## Hsd3b2, 3 beta-hydroxysteroid dehydrogenase/Delta 5-->4-isomerase type 2, Mus musculus

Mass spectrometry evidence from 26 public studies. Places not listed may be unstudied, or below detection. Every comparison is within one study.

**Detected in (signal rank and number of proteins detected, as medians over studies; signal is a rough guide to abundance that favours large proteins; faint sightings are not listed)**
* granulosa cells  #66 of 3200 (1 study)
* kidney  #2900 of 6600 (9 studies, middle half 2100 to 3900)
* kidney tubules  #3500 of 6100 (2 studies, 3300 to 3800)
* liver  #3800 of 6200 (10 studies, middle half 1500 to 4100)
* kidney glomerulus  #6000 of 8800 (1 study)

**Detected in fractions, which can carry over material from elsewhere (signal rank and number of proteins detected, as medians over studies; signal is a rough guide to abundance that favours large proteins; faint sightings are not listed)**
* liver, mitochondria  #520 of 2700 (1 study)

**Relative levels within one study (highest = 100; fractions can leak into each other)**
* kidney 100, liver 35, brain 13

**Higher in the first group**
* 4 weeks vs 1 week of age — kidney of C57BL/6J mice — 7.4x (n=10)
* Mov10l1 conditional knockout vs littermate control — testes of adult mice — 1.6x (n=5)

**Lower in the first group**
* unilateral ureteral obstruction vs sham operation — kidney of adult mice — quantified only in Sham (n=5)
* sepsis-associated acute kidney injury vs sepsis without kidney injury, both 24 h after LPS — kidney of adult male C57BL/6 mice — 1.6x (n=6)
* C26 tumour-bearing cachexia vs PBS control, both vehicle-treated — liver of adult male CD2F1 mice — 1.7x (n=4)
* high-fat diet vs normal chow diet — liver of mice — 1.8x (n=8)

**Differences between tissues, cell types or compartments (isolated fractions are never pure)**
* kidney vs brain — Mus musculus — 7.8x higher (n=2)